Title: Equus caballus SEPTIN2 (Septin)

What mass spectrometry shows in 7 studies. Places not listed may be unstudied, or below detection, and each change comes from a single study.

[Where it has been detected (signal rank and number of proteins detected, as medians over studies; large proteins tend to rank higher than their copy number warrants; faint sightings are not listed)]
• myofibroblasts; rank 290 of 3200 (1 study)
• dental pulp; rank 170 of 880 (1 study)
• common digital extensor tendon; rank 550 of 3800 (1 study)
• deep digital flexor tendon; rank 580 of 3900 (1 study)
• endometrium; rank 460 of 2000 (1 study)
• superficial digital flexor tendon; rank 730 of 4600 (1 study)
• articular cartilage; rank 590 of 3000 (1 study)
• left atrium; rank 760 of 2800 (2 studies, 610 to 910)
• right atrium; rank 930 of 3000 (1 study)
• left ventricle; rank 1000 of 2700 (1 study)